## Cdc45, Cell division control protein 45 homolog, Mus musculus

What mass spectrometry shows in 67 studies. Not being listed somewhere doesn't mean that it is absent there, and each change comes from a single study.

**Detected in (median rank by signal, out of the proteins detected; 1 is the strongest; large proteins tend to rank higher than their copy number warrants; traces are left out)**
  testis  #2700 of 8900 (2 studies, 1200 to 4300)
  subcutaneous white adipose tissue  #2200 of 6100 (1 study)
  activated CD4+ T cells  #2300 of 4600 (2 studies, 1800 to 2900)
  ML-1 cells  #3000 of 7100 (1 study)
  spermatocytes  #3100 of 7000 (1 study)
  Th2 cells  #3200 of 7200 (2 studies, 2700 to 3700)
  bone marrow  #3400 of 7600 (2 studies, 2400 to 4500)
  CD4+ T cells  #3500 of 7400 (2 studies, 3300 to 3700)
  blood progenitor cells  #3700 of 8300 (1 study)
  spermatogonia  #3200 of 5900 (2 studies, 2600 to 3900)
  neuroblastoma tumor  #3800 of 8200 (2 studies, 3400 to 4300)
  CD8+ T cells  #3500 of 6900 (7 studies, 2400 to 4500)
  embryonic stem cells  #3400 of 6300 (10 studies, middle half 3000 to 3800)
  spleen  #3800 of 7500 (3 studies, 2800 to 4100)
  B cells  #3900 of 7500 (1 study)
  bone marrow pro/pre-B cells  #2900 of 4200 (1 study)
  embryonic fibroblasts  #4300 of 8400 (2 studies, 3500 to 5000)
  anterior presomitic mesoderm  #4100 of 7500 (1 study)
  BV-2 cells  #3700 of 6100 (2 studies)
  hematopoietic progenitor cells  #3900 of 6600 (1 study)
  retinal progenitor cells  #3300 of 4700 (1 study)
  somites  #4100 of 7500 (1 study)
  spinal cord stem cell cultures  #4300 of 7700 (1 study)
  NIH-3T3 cells  #4000 of 6800 (1 study)
  Ba/F3 cells  #3700 of 5700 (1 study)
  cytotoxic T cells  #4100 of 6800 (3 studies, 4000 to 4200)
  lymph node T cells  #4200 of 7000 (1 study)
  posterior presomitic mesoderm  #4300 of 7400 (1 study)
  T cells  #4400 of 7400 (1 study)
  forearm bone  #4200 of 6400 (1 study)
  thymus  #4700 of 8000 (1 study)
  stomach  #4500 of 7100 (1 study)
  IMG microglial cells  #4900 of 8300 (1 study)
  MutuDC cells  #4400 of 6400 (1 study)
  large intestine  #4700 of 7300 (1 study)
  ovary  #5200 of 7900 (1 study)

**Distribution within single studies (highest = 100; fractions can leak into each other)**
  subcutaneous white adipose tissue 100, spleen 98, bone marrow 89, lung 57, down to brain 26

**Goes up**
  primary B cells from mouse lymph nodes, activated in culture; LPS + IL-4 stimulation vs naive: quantified only in LPS + IL-4 (n=3)
  primary B cells from mouse lymph nodes; activated vs naive: quantified only in Activated control (n=3)
  CD19+ B cells sorted from lymph nodes of adult C57BL/6 mice; LPS and IL-4 (24 h) vs naive: quantified only in LPS + IL-4 (n=3)
  B cells purified from lymph nodes of adult C57BL/6 mice; anti-CD40 (40 h) vs naive: quantified only in CD40 (n=3)
  B cells purified from lymph nodes of adult C57BL/6 mice; anti-CD40 + IL-4 (40 h) vs naive: quantified only in CD40 + IL-4 (n=3)
  B cells purified from lymph nodes of adult C57BL/6 mice; anti-IgM (40 h) vs naive: quantified only in IgM (n=3)
  B cells purified from lymph nodes of adult C57BL/6 mice; anti-IgM + anti-CD40 (40 h) vs naive: quantified only in IgM + CD40 (n=3); this study has 2 more such comparisons
  activated OT-1 CD8 T cells expanded in culture from mouse lymph nodes, fixed and sorted by cell cycle phase; late G1 (high phospho-Rb) vs G0/early G1 (low phospho-Rb): 1.6-fold (n=3)
  CD8+ T cells from wild-type mice; CD3/CD28 stimulation for 48 h vs not stimulated, Foxk1 knockout: quantified only in KO 48 h (n=4)

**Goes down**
  splenic B cells from Cd23-cre mice activated for 24 h on CD40L-expressing feeder cells with IL-4; Eif4a1 knockout vs wild type: 5.7-fold (n=3)
  splenic follicular B cells from mice, sorted and activated in culture with anti-IgM and IL-4 for 24 h; Myc knockout vs control: 2.7-fold (n=3)
  primary B cells from mouse lymph nodes, activated in culture; rapamycin vs no rapamycin, both with anti-IgM + anti-CD40 + IL-4: 10-fold (n=3)
  primary B cells from mouse lymph nodes; MYCi361 vs untreated, both activated: 11-fold (n=3)
  subcellular fractions of mouse Ba/F3 cells expressing FLT3-ITD in the juxtamembrane domain; midostaurin (100 nM, 24 h) vs untreated: 4.1-fold (n=3)
  tibial bone marrow of adult male C57BL/6JCrl mice; adenine-induced chronic kidney disease vs control diet, both vehicle-treated: 1.5-fold (n=5)
  mouse CD8 T cells activated and expanded in culture for 8 days; SGC-0946 vs DMSO: 1.6-fold (n=4)
  in vitro activated cytotoxic T lymphocytes from mouse, maintained in IL-2; cycloheximide vs none, during 4.5 h anti-CD3 restimulation, Usp30 knockout: 1.5-fold (n=4)
  mouse embryonic stem cells (E14TG2a) differentiated towards epiblast-like cells; 48 h of epiblast-like cell induction vs untreated: 1.7-fold (n=4)
  mouse embryonic stem cells (E14TG2a) differentiated towards epiblast-like cells; 72 h of epiblast-like cell induction vs untreated: 2-fold (n=4)
  mouse E14Tg2a embryonic stem cells; serum/LIF steady state vs 2iL ground state: 1.9-fold (n=3)
  mouse E14Tg2a embryonic stem cells; epiblast-like stem cells (72 h) vs 2iL ground state: 1.5-fold (n=3)
  mouse E14Tg2a embryonic stem cells; 2iL to serum/LIF for 7 days vs 2iL: 2.2-fold (n=3)
  mouse EPP2 pancreatic cancer cells with doxycycline-induced Cas9; Elp3 knockout vs control, both DMSO: 1.6-fold (n=5)
  mouse EPP2 pancreatic cancer cells with doxycycline-induced Cas9; Ctu1 knockout vs control, both with 50 nM rapamycin: 2.2-fold (n=5)
  mouse EPP2 pancreatic cancer cells with doxycycline-induced Cas9; Elp3 knockout vs control, both with 50 nM rapamycin: 2.4-fold (n=5)
  mouse EPP2 pancreatic cancer cells with doxycycline-induced Cas9; 50 nM rapamycin (40 h) vs DMSO in Ctu1 knockout cells: 1.7-fold (n=5)
  mouse EPP2 pancreatic cancer cells with doxycycline-induced Cas9; 50 nM rapamycin (40 h) vs DMSO in Elp3 knockout cells: 1.6-fold (n=5)
  mouse MBEC4 brain microvascular endothelial cells; low arginine vs normal arginine medium, both with GCN2iB: 1.5-fold (n=3)
  oocytes isolated from mouse ovaries; postnatal day 5 vs day 2: quantified only in P2 (n=6)
  RAW264.7-Dox-Cas9 mouse macrophage cells with Cas9 induced by doxycycline; LPS vs untreated, in ROSA control knockout cells: 2-fold (n=3)
  sorted male germ cells from mouse testis; early pachytene vs zygotene spermatocytes: 2.3-fold (n=3)
  spleen of C57BL/6J mice; 4 weeks vs 1 week of age: 2-fold (n=10)
  splenic B cells from adult C57BL/6J mice; fluvastatin pre-treatment vs none, both LPS + IL-4 in normal medium: 1.6-fold (n=4)
  splenic B cells from adult C57BL/6J mice; fluvastatin pre-treatment vs none, both LPS + IL-4 in cholesterol-free medium: 2.4-fold (n=4)

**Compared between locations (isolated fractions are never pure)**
  mouse neural stem cells; nucleus vs cytosol: 1.7-fold lower (n=4)